**Glycine max ALDH11A1, Aldedh domain-containing protein [I1JGN1]**

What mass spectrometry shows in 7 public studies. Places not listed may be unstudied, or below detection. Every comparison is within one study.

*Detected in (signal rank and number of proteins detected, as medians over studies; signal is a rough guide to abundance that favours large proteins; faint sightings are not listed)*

leaf	#270 of 1800 (4 studies, 84 to 440)
leaf (Glycine max with Tetranychus urticae)	#320 of 840 (1 study)
root	#1300 of 5500 (1 study)
tofu	#620 of 1300 (1 study)
alternative protein food	#2700 of 4300 (1 study)